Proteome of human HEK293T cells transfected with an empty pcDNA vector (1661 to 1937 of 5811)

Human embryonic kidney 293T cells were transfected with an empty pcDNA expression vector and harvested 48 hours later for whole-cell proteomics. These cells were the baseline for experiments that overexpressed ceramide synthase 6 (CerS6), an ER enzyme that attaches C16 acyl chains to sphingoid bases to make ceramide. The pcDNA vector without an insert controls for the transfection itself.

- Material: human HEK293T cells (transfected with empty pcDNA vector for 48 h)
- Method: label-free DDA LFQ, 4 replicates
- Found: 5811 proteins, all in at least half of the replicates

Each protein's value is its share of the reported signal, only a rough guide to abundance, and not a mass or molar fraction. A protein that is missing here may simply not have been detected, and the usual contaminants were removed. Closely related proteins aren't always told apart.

1661. CLTB [P09497]  99 ppm
1662. CIAPIN1 [Q6FI81]  99 ppm
1663. YTHDC1 [Q96MU7]  99 ppm
1664. MRPL41 [Q8IXM3]  99 ppm
1665. NDUFB6 [O95139]  99 ppm
1666. ACOX1 [Q15067]  99 ppm
1667. JPT2 [Q9H910]  99 ppm
1668. RCL1 [Q9Y2P8]  99 ppm
1669. PPP5C [P53041]  99 ppm
1670. MRPL22 [Q9NWU5]  99 ppm
1671. MRPL42 [Q9Y6G3]  98 ppm
1672. TXNL1 [O43396]  98 ppm
1673. ANAPC7 [Q9UJX3]  98 ppm
1674. NDUFAF3 [Q9BU61]  98 ppm
1675. RNF2 [Q99496]  98 ppm
1676. GTF3C5 [Q9Y5Q8]  98 ppm
1677. EDC3 [Q96F86]  98 ppm
1678. PSMB3 [P49720]  98 ppm
1679. SUGT1 [Q9Y2Z0]  98 ppm
1680. FAR1 [Q8WVX9]  98 ppm
1681. CDK11B/CDK11A [P21127]  98 ppm
1682. ZC3H4 [Q9UPT8]  97 ppm
1683. PGLS [O95336]  97 ppm
1684. GCDH [Q92947]  97 ppm
1685. ACACA [Q13085]  97 ppm
1686. MRPL20 [Q9BYC9]  97 ppm
1687. KIF4A [O95239]  97 ppm
1688. PDAP1 [Q13442]  97 ppm
1689. NDUFB8 [O95169]  97 ppm
1690. WDR77 [Q9BQA1]  97 ppm
1691. NTPCR [Q9BSD7]  97 ppm
1692. AGL [P35573]  97 ppm
1693. STX12 [Q86Y82]  97 ppm
1694. PPID [Q08752]  97 ppm
1695. RHOT2 [Q8IXI1]  96 ppm
1696. ALG14 [Q96F25]  96 ppm
1697. TCEA1 [P23193]  96 ppm
1698. NOL7 [Q9UMY1]  96 ppm
1699. RAB8A [P61006]  96 ppm
1700. SUZ12 [Q15022]  96 ppm
1701. QKI [Q96PU8]  96 ppm
1702. RO60 [P10155]  96 ppm
1703. EHD1 [Q9H4M9]  96 ppm
1704. POP1 [Q99575]  96 ppm
1705. KIF22 [Q14807]  96 ppm
1706. NDUFC2/NDUFC2-KCTD14 [O95298]  96 ppm
1707. ATP6V1E1 [P36543]  96 ppm
1708. RBM27 [Q9P2N5]  96 ppm
1709. COQ6 [Q9Y2Z9]  96 ppm
1710. SLC25A22 [Q9H936]  95 ppm
1711. DPYSL2 [Q16555]  95 ppm
1712. PTGES2 [Q9H7Z7]  95 ppm
1713. ATAD2 [Q6PL18]  95 ppm
1714. SF3B6 [Q9Y3B4]  95 ppm
1715. TM9SF4 [Q92544]  95 ppm
1716. IDI1 [Q13907]  95 ppm
1717. UQCRQ [O14949]  95 ppm
1718. SART3 [Q15020]  95 ppm
1719. MECP2 [P51608]  95 ppm
1720. SMARCA1 [P28370]  95 ppm
1721. PLOD2 [O00469]  94 ppm
1722. BPTF [Q12830]  94 ppm
1723. PREP [P48147]  94 ppm
1724. MRPL58 [Q14197]  94 ppm
1725. MTAP [Q13126]  94 ppm
1726. NCAPG [Q9BPX3]  94 ppm
1727. ABCB7 [O75027]  94 ppm
1728. CLTA [P09496]  94 ppm
1729. NFU1 [Q9UMS0]  94 ppm
1730. TMA7 [Q9Y2S6]  94 ppm
1731. SARS2 [Q9NP81]  94 ppm
1732. EXOSC2 [Q13868]  94 ppm
1733. TIMM8A [O60220]  93 ppm
1734. SYNJ2BP [P57105]  93 ppm
1735. COPG2 [Q9UBF2]  93 ppm
1736. NBN [O60934]  93 ppm
1737. MIPEP [Q99797]  93 ppm
1738. PPHLN1 [Q8NEY8]  93 ppm
1739. KDM1A [O60341]  93 ppm
1740. WDR74 [Q6RFH5]  93 ppm
1741. AP1M1 [Q9BXS5]  93 ppm
1742. AK1 [P00568]  93 ppm
1743. PACSIN2 [Q9UNF0]  93 ppm
1744. POGZ [Q7Z3K3]  93 ppm
1745. LAMTOR5 [O43504]  93 ppm
1746. AIP [O00170]  93 ppm
1747. PPAT [Q06203]  92 ppm
1748. ASPH [Q12797]  92 ppm
1749. NOTCH2 [Q04721]  92 ppm
1750. SORD [Q00796]  92 ppm
1751. SPCS1 [Q9Y6A9]  92 ppm
1752. XPNPEP3 [Q9NQH7]  92 ppm
1753. DNAJC5 [Q9H3Z4]  92 ppm
1754. CAPNS1 [P04632]  92 ppm
1755. ARPC1B [O15143]  92 ppm
1756. MRPL53 [Q96EL3]  92 ppm
1757. NDUFA7 [O95182]  92 ppm
1758. IVD [P26440]  92 ppm
1759. RNF40 [O75150]  92 ppm
1760. TASOR2 [Q5VWN6]  92 ppm
1761. NLN [Q9BYT8]  92 ppm
1762. LSS [P48449]  92 ppm
1763. CYP51A1 [Q16850]  92 ppm
1764. NHERF2 [Q15599]  91 ppm
1765. SPCS3 [P61009]  91 ppm
1766. ACOT13 [Q9NPJ3]  91 ppm
1767. HMGN2 [P05204]  91 ppm
1768. INTS7 [Q9NVH2]  91 ppm
1769. GNAI2 [P04899]  91 ppm
1770. PPP2R2A [P63151]  91 ppm
1771. LLPH [Q9BRT6]  91 ppm
1772. SH3GL1 [Q99961]  91 ppm
1773. RAB11FIP1 [Q6WKZ4]  91 ppm
1774. TMED7 [Q9Y3B3]  91 ppm
1775. PPP1R12A [O14974]  91 ppm
1776. FAHD1 [Q6P587]  90 ppm
1777. TSPO [P30536]  90 ppm
1778. CAPZA2 [P47755]  90 ppm
1779. PPIG [Q13427]  90 ppm
1780. MOV10 [Q9HCE1]  90 ppm
1781. FSCN1 [Q16658]  90 ppm
1782. ECPAS [Q5VYK3]  90 ppm
1783. DNM2 [P50570]  90 ppm
1784. PPP1CB [P62140]  90 ppm
1785. PDLIM5 [Q96HC4]  90 ppm
1786. NCAM1 [P13591]  90 ppm
1787. SLC25A4 [P12235]  90 ppm
1788. COX6C [P09669]  89 ppm
1789. COPS5 [Q92905]  89 ppm
1790. SCD [O00767]  89 ppm
1791. MRPL49 [Q13405]  89 ppm
1792. BCKDHA [P12694]  89 ppm
1793. CAST [P20810]  88 ppm
1794. TSN [Q15631]  88 ppm
1795. RRP8 [O43159]  88 ppm
1796. SLC27A4 [Q6P1M0]  88 ppm
1797. CORO1B [Q9BR76]  88 ppm
1798. MRPL14 [Q6P1L8]  88 ppm
1799. GET3 [O43681]  88 ppm
1800. PUS1 [Q9Y606]  88 ppm
1801. TERF2IP [Q9NYB0]  88 ppm
1802. PFKM [P08237]  88 ppm
1803. CAPN2 [P17655]  88 ppm
1804. UBA6 [A0AVT1]  88 ppm
1805. CETN2 [P41208]  88 ppm
1806. CIZ1 [Q9ULV3]  87 ppm
1807. CD276 [Q5ZPR3]  87 ppm
1808. DENR [O43583]  87 ppm
1809. HACL1 [Q9UJ83]  87 ppm
1810. PPP1R7 [Q15435]  87 ppm
1811. BCOR [Q6W2J9]  87 ppm
1812. POLR2H [P52434]  87 ppm
1813. SKIC8 [Q9GZS3]  87 ppm
1814. MRPL48 [Q96GC5]  87 ppm
1815. SRSF11 [Q05519]  87 ppm
1816. NCKAP1 [Q9Y2A7]  87 ppm
1817. CLUH [O75153]  87 ppm
1818. CYB5R1 [Q9UHQ9]  86 ppm
1819. SQSTM1 [Q13501]  86 ppm
1820. MRPL54 [Q6P161]  86 ppm
1821. AQR [O60306]  86 ppm
1822. GIGYF2 [Q6Y7W6]  86 ppm
1823. TUBG1/TUBG2 [P23258]  86 ppm
1824. NOP10 [Q9NPE3]  86 ppm
1825. MPRIP [Q6WCQ1]  86 ppm
1826. CIRBP [Q14011]  86 ppm
1827. YTHDF2 [Q9Y5A9]  86 ppm
1828. NEDD8 [Q15843]  86 ppm
1829. RPL39P5/RPL39 [Q59GN2]  85 ppm
1830. DNAJC3 [Q13217]  85 ppm
1831. CCDC8 [Q9H0W5]  85 ppm
1832. LAMP1 [P11279]  85 ppm
1833. FDX1 [P10109]  85 ppm
1834. DHX8 [Q14562]  85 ppm
1835. PTPN11 [Q06124]  85 ppm
1836. MRPL10 [Q7Z7H8]  85 ppm
1837. LRRFIP1 [Q32MZ4]  85 ppm
1838. SURF6 [O75683]  85 ppm
1839. TJP2 [Q9UDY2]  85 ppm
1840. NHERF1 [O14745]  85 ppm
1841. ACOT7 [O00154]  85 ppm
1842. POFUT1 [Q9H488]  85 ppm
1843. SLC25A20 [O43772]  84 ppm
1844. PFKL [P17858]  84 ppm
1845. MYO6 [Q9UM54]  84 ppm
1846. PPP1R8 [Q12972]  84 ppm
1847. CD59 [P13987]  84 ppm
1848. CHAF1B [Q13112]  84 ppm
1849. SCARB2 [Q14108]  84 ppm
1850. ALDOC [P09972]  84 ppm
1851. UCHL5 [Q9Y5K5]  84 ppm
1852. UTP11 [Q9Y3A2]  84 ppm
1853. GTF3C3 [Q9Y5Q9]  84 ppm
1854. CDC27 [P30260]  84 ppm
1855. RECQL [P46063]  84 ppm
1856. SUMF2 [Q8NBJ7]  83 ppm
1857. POLR1E [Q9GZS1]  83 ppm
1858. RDH14 [Q9HBH5]  83 ppm
1859. MGST1 [P10620]  83 ppm
1860. IDE [P14735]  83 ppm
1861. FXN [Q16595]  83 ppm
1862. EPS15L1 [Q9UBC2]  83 ppm
1863. LACTB2 [Q53H82]  83 ppm
1864. SEC23IP [Q9Y6Y8]  83 ppm
1865. SUSD5 [O60279]  83 ppm
1866. CWC15 [Q9P013]  83 ppm
1867. GOLGA3 [Q08378]  83 ppm
1868. MRPL32 [Q9BYC8]  83 ppm
1869. EXOSC3 [Q9NQT5]  83 ppm
1870. ANXA11 [P50995]  83 ppm
1871. SPAG9 [O60271]  83 ppm
1872. ACADVL [P49748]  83 ppm
1873. SLC7A5 [Q01650]  83 ppm
1874. EMC8 [O43402]  83 ppm
1875. TIAL1 [Q01085]  82 ppm
1876. TBCB [Q99426]  82 ppm
1877. ADD3 [Q9UEY8]  82 ppm
1878. MRPL21 [Q7Z2W9]  82 ppm
1879. LSG1 [Q9H089]  82 ppm
1880. LARP4 [Q71RC2]  82 ppm
1881. ACOT9 [Q9Y305]  82 ppm
1882. DHRS7 [Q9Y394]  82 ppm
1883. RRP7A [Q9Y3A4]  82 ppm
1884. SDCBP [O00560]  82 ppm
1885. PAFAH1B1 [P43034]  82 ppm
1886. FAM98A [Q8NCA5]  81 ppm
1887. BAX [Q07812]  81 ppm
1888. GCFC2 [P16383]  81 ppm
1889. DNAJC9 [Q8WXX5]  81 ppm
1890. PAM16 [Q9Y3D7]  81 ppm
1891. DPF2 [Q92785]  81 ppm
1892. CKAP2 [Q8WWK9]  81 ppm
1893. GORASP2 [Q9H8Y8]  81 ppm
1894. UBE2S [Q16763]  81 ppm
1895. UBQLN4 [Q9NRR5]  81 ppm
1896. POLR2E [P19388]  81 ppm
1897. DFFA [O00273]  81 ppm
1898. EXOSC4 [Q9NPD3]  81 ppm
1899. TMEM209 [Q96SK2]  81 ppm
1900. TPP1 [O14773]  80 ppm
1901. SCAMP1 [O15126]  80 ppm
1902. PCK2 [Q16822]  80 ppm
1903. AKR1A1 [P14550]  80 ppm
1904. STRN [O43815]  80 ppm
1905. ZCCHC8 [Q6NZY4]  80 ppm
1906. PHPT1 [Q9NRX4]  80 ppm
1907. ISOC2 [Q96AB3]  80 ppm
1908. TMF1 [P82094]  80 ppm
1909. FERMT2 [Q96AC1]  80 ppm
1910. MPG [P29372]  80 ppm
1911. CHAMP1 [Q96JM3]  80 ppm
1912. GLB1 [P16278]  79 ppm
1913. SPART [Q8N0X7]  79 ppm
1914. PGP [A6NDG6]  79 ppm
1915. KPNA3 [O00505]  79 ppm
1916. NLE1 [Q9NVX2]  79 ppm
1917. DNAJC19 [Q96DA6]  79 ppm
1918. RPL26 [P61254]  79 ppm
1919. CRNKL1 [Q9BZJ0]  79 ppm
1920. NDUFA11 [Q86Y39]  79 ppm
1921. HNRNPLL [Q8WVV9]  79 ppm
1922. TMED5 [Q9Y3A6]  79 ppm
1923. PREB [Q9HCU5]  79 ppm
1924. SCPEP1 [Q9HB40]  79 ppm
1925. CNDP2 [Q96KP4]  79 ppm
1926. CDK4 [P11802]  79 ppm
1927. PAFAH1B2 [P68402]  79 ppm
1928. PGM2 [Q96G03]  78 ppm
1929. KIF2A [O00139]  78 ppm
1930. PLAA [Q9Y263]  78 ppm
1931. SQLE [Q14534]  78 ppm
1932. TXNDC17 [Q9BRA2]  78 ppm
1933. POGLUT3 [Q7Z4H8]  78 ppm
1934. EXOSC5 [Q9NQT4]  78 ppm
1935. NUP43 [Q8NFH3]  78 ppm
1936. CWC22 [Q9HCG8]  78 ppm
1937. UBR4 [Q5T4S7]  78 ppm